**Dzank1 (Double zinc ribbon and ankyrin repeat-containing protein 1) in Mus musculus**

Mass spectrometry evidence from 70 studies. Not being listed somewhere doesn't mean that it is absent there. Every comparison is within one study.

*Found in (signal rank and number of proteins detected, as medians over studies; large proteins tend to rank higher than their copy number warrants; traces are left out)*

thalamus; no. 2400 of 8800 (1 study)
dorsal root ganglion; no. 2700 of 8800 (2 studies, 2100 to 3200)
forebrain excitatory neurons; no. 2100 of 4700 (1 study)
cerebral cortex; no. 2500 of 6600 (9 studies, middle half 2400 to 3500)
hypothalamus; no. 2500 of 6300 (5 studies, 2100 to 3400)
NIH-3T3 cells; no. 2400 of 5700 (1 study)
cortex; no. 2200 of 4200 (1 study)
prefrontal cortex; no. 2600 of 5600 (4 studies, 2300 to 3000)
brain; no. 2900 of 6800 (18 studies, middle half 2600 to 3600)
striatum; no. 2800 of 5700 (5 studies, 2300 to 3800)
corpus callosum; no. 2500 of 4500 (1 study)
midbrain; no. 2800 of 5100 (1 study)
alveolar type 2 cells; no. 2400 of 3700 (1 study)
hippocampus; no. 3300 of 5700 (12 studies, middle half 2700 to 3800)
retina; no. 3800 of 7300 (1 study)
colon; no. 4200 of 8800 (1 study)
dentate gyrus; no. 3300 of 4700 (1 study)
astrocytes; no. 3900 of 6200 (1 study)
cerebellum; no. 4600 of 6900 (3 studies, 3900 to 4600)
primary neurons; no. 5400 of 9200 (1 study)
kidney; no. 5300 of 8200 (2 studies, 4000 to 6500)
hippocampal neurons; no. 5200 of 8000 (1 study)

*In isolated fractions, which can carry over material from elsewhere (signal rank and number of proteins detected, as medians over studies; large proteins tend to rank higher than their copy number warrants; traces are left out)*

brain and spinal cord, myelin; no. 1000 of 4400 (1 study)
cerebral cortex, synaptoneurosomes; no. 2200 of 8600 (1 study)

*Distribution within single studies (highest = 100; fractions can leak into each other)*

brain 100, kidney 24, liver 16
brain 100, liver 51, kidney 34
dorsal root ganglion 100, dorsal spinal cord 61, sciatic nerve 12

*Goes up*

mTOR inhibitor (2 days) vs normal E4.5 [single pre-implantation mouse embryos]: 1.8x (n=5)
mTOR inhibitor (5 days) vs normal E4.5 [single pre-implantation mouse embryos]: 3.9x (n=4)

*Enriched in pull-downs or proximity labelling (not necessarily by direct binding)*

PSD95 turboID vs cytosolic turboID [streptavidin pull-downs of biotinylated proteins from mouse cortical neurons]: 2.6x (n=2)
PSD95 turboID vs no turboID [streptavidin pull-downs of biotinylated proteins from mouse cortical neurons]: 5x (n=2)
Homer1 intrabody-TurboID vs control TurboID [biotinylated proteins captured from hippocampal CA1 pyramidal neurons of mice]: 6.2x (n=4)
PSD-targeted TurboID vs cytoplasmic TurboID [streptavidin pull-downs from somatosensory cortex of Tlx3-Cre mice (layer 5 IT neurons)]: 3.2x (n=3)
PSD-targeted TurboID vs no TurboID [streptavidin pull-downs from somatosensory cortex of Sim1-Cre mice (layer 5 PT neurons)]: 4x (n=2)
PSD-targeted TurboID vs cytoplasmic TurboID [streptavidin pull-downs from somatosensory cortex of Sim1-Cre mice (layer 5 PT neurons)]: 2.5x (n=3)

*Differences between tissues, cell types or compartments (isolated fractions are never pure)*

dorsal spinal cord vs dorsal root ganglia [Mus musculus]: 1.6x lower (n=6)
kidney vs brain [Mus musculus]: 4.2x lower (n=2)
kidney vs brain [Mus musculus]: 3x lower (n=2)
liver vs brain [Mus musculus]: 6.1x lower (n=2)
liver vs brain [Mus musculus]: 2x lower (n=2)